**BT_3293 (Beta-galactosidase) in Bacteroides thetaiotaomicron**

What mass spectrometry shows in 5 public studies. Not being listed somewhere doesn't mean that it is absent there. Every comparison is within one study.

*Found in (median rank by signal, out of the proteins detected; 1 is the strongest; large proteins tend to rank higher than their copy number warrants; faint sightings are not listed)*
• cultured cells (Bacteroides thetaiotaomicron with Agathobacter rectalis) | #780 of 2000 (1 study)
• cultured cells | #850 of 1900 (4 studies, 580 to 1200)

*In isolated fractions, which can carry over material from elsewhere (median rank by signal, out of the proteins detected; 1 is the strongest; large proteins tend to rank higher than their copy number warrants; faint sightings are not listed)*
• cultured cells, membranes | #580 of 3200 (1 study)

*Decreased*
• whole cells of Bacteroides thetaiotaomicron VPI-5482 | BT1221 (G6PDH) deletion vs wild type | 1.7-fold (n=6)